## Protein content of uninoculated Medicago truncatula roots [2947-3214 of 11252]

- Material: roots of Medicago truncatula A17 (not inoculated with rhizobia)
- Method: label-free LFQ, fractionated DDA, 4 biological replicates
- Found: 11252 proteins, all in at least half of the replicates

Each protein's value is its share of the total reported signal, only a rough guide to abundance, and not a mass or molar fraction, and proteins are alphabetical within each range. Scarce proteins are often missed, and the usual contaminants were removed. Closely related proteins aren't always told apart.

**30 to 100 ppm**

| Id | Protein |
| --- | --- |
| 11405526 | Embryonic abundant-like protein |
| 11407362 | Chaperone DnaJ-domain protein |
| 11408457 | 50S ribosomal protein L1p |
| 11408665 | Putative UDP-glucuronosyl/UDP-glucosyltransferase |
| 11409778 | NADH-cytochrome b5 reductase |
| 11410061 | ABC transporter I family protein |
| 11410288 | 4-hydroxy-4-methyl-2-oxoglutarate aldolase |
| 11410825 | Glycosyltransferase |
| 11410833 | LRR and NB-ARC domain disease resistance protein |
| 11410877 | Glycoside hydrolase family 1 protein |
| 11410902 | GRIP domain protein |
| 11410956 | Glutathione S-transferase, amino-terminal domain protein |
| 11411738 | Transmembrane protein, putative |
| 11412031 | Import inner membrane translocase subunit TIM44-2 |
| 11412420 | Metal ion-binding protein |
| 11413174 | Amine oxidase |
| 11413255 | 4-hydroxy-3-methylbut-2-enyl diphosphate synthase |
| 11413486 | Hydroxyproline-rich glycoprotein family protein, putative |
| 11413539 | 2OG-Fe(II) oxygenase family oxidoreductase |
| 11414012 | Argininosuccinate synthase |
| 11414248 | Nucleobase-ascorbate transporter-like protein |
| 11414344 | PPR containing plant-like protein |
| 11414487 | Biotin carboxyl carrier protein of acetyl-CoA carboxylase |
| 11414762 | Expansin |
| 11414836 | Alpha amylase domain protein |
| 11415948 | ATP-dependent zinc metalloprotease FTSH protein |
| 11416952 | Secretory carrier-associated membrane protein |
| 11417962 | Sucrose nonfermenting 1(SNF1)-related kinase |
| 11418083 | Putative rab5-interacting protein family |
| 11418457 | Armadillo/beta-catenin-like repeat protein |
| 11418774 | Peptidylprolyl isomerase |
| 11418834 | Phospho-2-dehydro-3-deoxyheptonate aldolase |
| 11419252 | SOUL heme-binding family protein |
| 11419391 | Methylesterase |
| 11420167 | Carboxylesterase-like protein |
| 11421564 | Copper chaperone |
| 11421607 | 2-oxoglutarate/malate translocator |
| 11421756 | Cytochrome P450 family 71 protein |
| 11422645 | Dihydroxyacid dehydratase |
| 11423294 | Caffeic acid O-methyltransferase |
| 11423572 | Emp24/gp25L/p24 |
| 11424424 | Dirigent protein |
| 11424678 | Plastid transketolase |
| 11424998 | Neutral alpha-glucosidase |
| 11425250 | Putative transcription factor WD40-like family |
| 11425780 | ABC transporter B family protein |
| 11425894 | Alba DNA/RNA-binding protein |
| 11426009 | Phosphoribosylaminoimidazole-succinocarboxamide synthase |
| 11426099 | Cell cycle control protein crooked neck protein, putative |
| 11426151 | Prohibitin |
| 11426255 | Glycoside hydrolase family 3 protein |
| 11426310 | CAP, cysteine-rich secretory protein, antigen 5 |
| 11426596 | Coatomer subunit zeta |
| 11426745 | Protein TIC 55 |
| 11427278 | Putative transcription factor interactor and regulator FHA-SMAD family |
| 11427712 | Disease resistance protein (TIR-NBS-LRR class) |
| 11427896 | Putative small GTPase superfamily, ARF/SAR type, P-loop containing nucleoside triphosphate hydrolase |
| 11427987 | Endoplasmic reticulum metallopeptidase-like protein |
| 11428347 | Putative transcription factor interactor and regulator LisH family |
| 11428825 | Transmembrane protein, putative |
| 11428985 | Putative transcription factor WD40-like family |
| 11429212 | Plastid developmental protein DAG, putative |
| 11430552 | Signal peptidase complex subunit 3 |
| 11430810 | CDPK-related kinase |
| 11430971 | Dolichyl-diphosphooligosaccharide--protein glycosyltransferase subunit DAD1 |
| 11431271 | Inhibitor of apoptosis-promoting Bax1 protein |
| 11432316 | Putative WEB family protein |
| 11432319 | HXXXD-type acyl-transferase family protein |
| 11433048 | Annexin |
| 11433436 | Charged multivesicular body protein |
| 11433805 | Transcription elongation factor SPT5 |
| 11433954 | Peptidyl-prolyl cis-trans isomerase |
| 11434169 | ATP-dependent Clp protease proteolytic subunit |
| 11434643 | DUF573 family protein |
| 11434754 | DnaJ heat shock amino-terminal domain protein |
| 11435287 | DnaJ domain-containing protein |
| 11435339 | Late embryogenesis abundant protein |
| 11435891 | Calcium-dependent lipid-binding (CaLB domain) family protein |
| 11436188 | Cytochrome c |
| 11436551 | Amine oxidase |
| 11437391 | Pre-mRNA-splicing factor ISY1 |
| 11437745 | ADP-ribosylation factor-like protein A1D |
| 11437795 | Putative sphinganine-1-phosphate aldolase |
| 11437846 | Protoporphyrinogen oxidase |
| 11438506 | Uncharacterized protein |
| 11438791 | Phospholipid scramblase |
| 11439431 | Haloacid dehalogenase-like hydrolase |
| 11439651 | Glucose-6-phosphate 1-epimerase |
| 11439680 | E3 ubiquitin-protein ligase |
| 11439962 | RNA-binding KH domain protein |
| 11440107 | Calcium-binding EF hand protein |
| 11441634 | Porphobilinogen deaminase |
| 11441860 | Chromatin remodeling factor, putative |
| 11442029 | Putative spermatogenesis-associated protein |
| 11442560 | Alanine-glyoxylate aminotransferase-like protein |
| 11443309 | Alpha-1,4 glucan phosphorylase |
| 11443459 | Putative WW domain, SAC domain-containing protein |
| 11443631 | Ribonucloprotein |
| 11443980 | 50S ribosomal protein L34 |
| 11444501 | Phosphoserine phosphatase |
| 11444847 | Putative ubiquilin |
| 11444997 | S-adenosylmethionine synthase |
| 11445086 | PLC-like phosphodiesterase superfamily protein |
| 11445764 | Peptidyl-prolyl cis-trans isomerase |
| 11445916 | Protein disulfide-isomerase 5-3 |
| 11446200 | Calcium-dependent lipid-binding (CaLB domain) family protein |
| 11446281 | Thiamine thiazole synthase, chloroplastic |
| 11446412 | Serine/threonine protein phosphatase 2A regulatory subunit |
| 11446693 | Kunitz type trypsin inhibitor / Alpha-fucosidase |
| 25479434 | Structural constituent of cell wall protein, putative |
| 25479574 | Ribonucloprotein |
| 25480428 | Activator of 90 kDa heat shock ATPase-like protein |
| 25480479 | Inositol-1-monophosphatase |
| 25481145 | Alpha/beta hydrolase family protein |
| 25481941 | Transporter TRS120 |
| 25482017 | Clathrin interactor EPSIN-like protein |
| 25482256 | Putative lupus La protein |
| 25482489 | Putative nicotinate-nucleotide diphosphorylase (Carboxylating) |
| 25483257 | Cleavage and polyadenylation specificity factor subunit 2 |
| 25483943 | Carbonic anhydrase |
| 25484049 | Putative riboflavin synthase |
| 25484173 | Glutaredoxin C4 |
| 25484223 | Putative tetratricopeptide-like helical domain-containing protein |
| 25484245 | Adaptin ear-binding coat-associated protein 1 |
| 25484702 | Putative xaa-Pro aminopeptidase |
| 25484846 | Probable tRNA N6-adenosine threonylcarbamoyltransferase |
| 25484963 | Caffeic acid O-methyltransferase |
| 25485014 | Oxidoreductase family, NAD-binding rossmann fold protein |
| 25485215 | Imidazoleglycerol-phosphate dehydratase |
| 25485270 | Cysteine-rich receptor-kinase-like protein |
| 25485719 | ABC transporter B family protein |
| 25485730 | Cobalamin biosynthesis protein |
| 25486332 | 50S ribosomal protein L7/L12 |
| 25486618 | Ubiquitin family protein |
| 25487209 | Pmr5/Cas1p GDSL/SGNH-like acyl-esterase family protein |
| 25487270 | PHD finger and bromo-adjacent-like domain protein |
| 25487480 | Eukaryotic aspartyl protease family protein |
| 25487990 | Transmembrane protein |
| 25488176 | Cullin 3B |
| 25488331 | Nodulin-like/MFS transporter |
| 25489286 | Inositol 1,3,4-trisphosphate 5/6-kinase |
| 25489342 | Pattern formation protein GNOM protein |
| 25489690 | DPP6 amino-terminal domain protein |
| 25489896 | Cation-transporting ATPase |
| 25489936 | 3-oxo-delta(4,5)-steroid 5-beta-reductase-like protein |
| 25490218 | AP-4 complex subunit mu-1 |
| 25490373 | Pre-mRNA-splicing factor cwc22, putative |
| 25490769 | Alpha-1,4 glucan phosphorylase |
| 25491060 | Insulin-degrading enzyme |
| 25491147 | Ripening-regulated protein |
| 25491723 | Peroxidase |
| 25491724 | Peroxidase |
| 25492254 | Bifunctional nitrilase/nitrile hydratase NIT4B |
| 25493328 | 60S ribosomal protein L3B |
| 25493365 | FAD-binding berberine family protein |
| 25493413 | ATP-dependent zinc metalloprotease FTSH protein |
| 25493509 | Carbohydrate-binding protein of the ER protein |
| 25493625 | Cytochrome P450 family protein |
| 25493697 | Quinolinate synthetase A protein |
| 25494687 | 2OG-Fe(II) oxygenase family oxidoreductase |
| 25494708 | Plant/MWL2-17 protein, putative |
| 25495318 | Chorismate mutase |
| 25495590 | Putative ascorbate ferrireductase (Transmembrane) |
| 25495862 | Uncharacterized protein |
| 25496079 | BZIP transcription factor |
| 25496609 | Kunitz type trypsin inhibitor / Alpha-fucosidase |
| 25497888 | Putative surfeit locus protein |
| 25498522 | 2OG-Fe(II) oxygenase family oxidoreductase |
| 25499524 | Aspartate aminotransferase |
| 25499712 | Initiation factor-2Bepsilon-like protein |
| 25499934 | Acetylornithine aminotransferase |
| 25500863 | Calmodulin-binding receptor-like cytoplasmic kinase |
| 25501005 | Peptidyl-prolyl cis-trans isomerase |
| 25501393 | Carnitine/acylcarnitine carrier-like protein |
| 25501528 | Aldo/keto reductase family oxidoreductase |
| 25501552 | Putative hexosyltransferase |
| 25501752 | Polysaccharide biosynthesis protein |
| 25501824 | Uncharacterized protein |
| 25501908 | Putative ubiquitinyl hydrolase 1 |
| 25501970 | Putative flavinator of succinate dehydrogenase |
| 25502078 | Putative leucine-rich repeat domain, L domain-containing protein |
| 25502117 | Serine/threonine-protein phosphatase |
| A0A072TKH0 | Glutamyl-tRNA synthetase |
| A0A072TN65 | Monogalactosyldiacylglycerol synthase |
| A0A072TTY2 | S-adenosylmethionine-dependent methyltransferase, putative |
| A0A072TWS3 | Cofactor-independent phosphoglycerate mutase |
| A0A072UAP6 | M48 family peptidase |
| A0A072UDF8 | Bark storage-like protein |
| A0A072UEM3 | Trafficking protein particle complex protein |
| A0A072UM27 | Polyol/monosaccharide transporter 1 |
| A0A072UPG1 | Putative nucleotide-binding alpha-beta plait domain-containing protein |
| A0A072UTL0 | Sister chromatid cohesion PDS5-like protein |
| A0A072UU33 | 2OG-Fe(II) oxygenase family oxidoreductase |
| A0A072UUQ5 | NAD(P)H dehydrogenase B2 |
| A0A072UWF6 | Proton-dependent oligopeptide transport family protein |
| A0A072UZU5 | Mannose-1-phosphate guanyltransferase |
| A0A072V337 | FGGY family of carbohydrate kinase |
| A0A072V395 | Calcium-transporting ATPase |
| A0A072VDB4 | Putative aminoacyltransferase, E1 ubiquitin-activating enzyme |
| A0A072VE35 | AmmeMemoRadiSam system protein B |
| A0A072VGA3 | Putative CCR4-NOT transcription complex subunit 11 |
| A0A072VGP8 | Transmembrane protein, putative |
| A0A072VJB3 | Glutamate-ammonia ligase-like protein |
| A0A072VJC5 | Serine/Threonine-kinase Nek7-like protein |
| A0A072VM89 | Nucleoporin autopeptidase |
| A0A072VR08 | Kynurenine formamidase-like protein |
| CYP93E2 | Cytochrome P450 family monooxygenase |
| G7I6X1 | Zeta-carotene desaturase |
| G7I7V1 | Erythroid differentiation-related factor 1, putative |
| G7I9M5 | Putative serine/threonine-protein phosphatase with EF-hands |
| G7IBG9 | Microtubule associated protein, MAP65/ASE1 family protein |
| G7IDQ8 | Transport complex protein |
| G7IFQ6 | Putative vps53-like protein |
| G7IXR7 | Paramyosin |
| G7J2B7 | Multiple inositol polyphosphate phosphatase PhyIIa protein |
| G7J884 | DUF7725 domain-containing protein |
| G7J8D4 | Carbon-nitrogen family hydrolase |
| G7JBT1 | N-(5-phosphoribosyl)anthranilate isomerase |
| G7JC45 | E3 ubiquitin-protein ligase RGLG2-like protein |
| G7JCR5 | 3,4-dihydroxy-2-butanone 4-phosphate synthase |
| G7JES8 | IQ calmodulin-binding motif protein |
| G7JEX0 | Membrane-associated 30 kDa protein |
| G7JK55 | Elongation factor G, chloroplastic |
| G7JKB3 | Putative CBS domain, immunoglobulin E-set |
| G7JWJ8 | Putative GOSR2/Membrin/Bos1 |
| G7JYP8 | Putative DNA helicase |
| G7JZ95 | BSD domain protein |
| G7K8N7 | Calcium-binding EF hand protein |
| G7KDI6 | Pterin-4-alpha-carbinolamine dehydratase |
| G7KEN0 | Nup133/Nup155-like nucleoporin |
| G7KNY7 | Cyclic nucleotide-binding domain protein |
| G7KW31 | ENTH/VHS/GAT family protein |
| G7KWH0 | 50S ribosomal protein L21, related protein |
| G7L2Q2 | Kinase family protein |
| G7L2S1 | Transducin/WD-like repeat-protein |
| G7L473 | Membrane-anchored ubiquitin-fold protein |
| G7L8G8 | Embryonic abundant-like protein |
| G7LB15 | Glutathione S-transferase, amino-terminal domain protein |
| G7LE77 | Tetratricopeptide domain thioredoxin |
| G7LIE7 | 2OG-Fe(II) oxygenase family oxidoreductase |
| G7LIP4 | Acyl-activating enzyme 17, peroxisomal protein, putative |
| I3T1N4 | Glutathione S-transferase tau 5 |
| IAR34 | Auxin conjugate hydrolase |
| MTR_0173s0030 | COP9 signalosome complex subunit-like protein |
| MTR_1g049120 | PWWP domain protein |
| MTR_1g069910 | Structural maintenance of chromosomes protein |
| MTR_1g072570 | Glutathione peroxidase |
| MTR_2g044580 | DnaJ heat shock family protein |
| MTR_2g073540 | Cysteine-rich RLK (Receptor-like kinase) protein |
| MTR_2g079030 | Protein DETOXIFICATION |
| MTR_3g116860 | Glucose-1-phosphate adenylyltransferase |
| MTR_4g079510 | Uncharacterized protein |
| MTR_4g083440 | Ser/thr-rich protein T10 in DGCR region-like protein |
| MTR_4g102000 | ATP-dependent Clp protease proteolytic subunit |
| MTR_4g108800 | Putative ribulose-phosphate 3-epimerase |
| MTR_4g134510 | PHD finger alfin-like protein |
| MTR_6g004510 | Coiled-coil vesicle tethering-like protein, putative |
| MTR_6g028090 | Beta-D-glucoside glucohydrolase |
| MTR_6g071360 | Extra-large GTP-binding protein |
| MTR_6g478030 | Sucrose synthase |
| MTR_8g007675 | Alpha/beta fold hydrolase |
| MTR_8g016310 | Protein ROOT HAIR DEFECTIVE 3 homolog |
| MTR_8g020290 | Disease resistance protein (TIR-NBS-LRR class), putative |
| MTR_8g088900 | 6-phosphogluconate dehydrogenase-like protein |
| MTR_8g089340 | Cationic amino acid transporter |
| MTR_8g092100 | Spatacsin_C domain-containing protein |
| MYC2 | Basic helix loop helix (BHLH) family transcription factor |
| TIL | Temperature-induced lipocalin |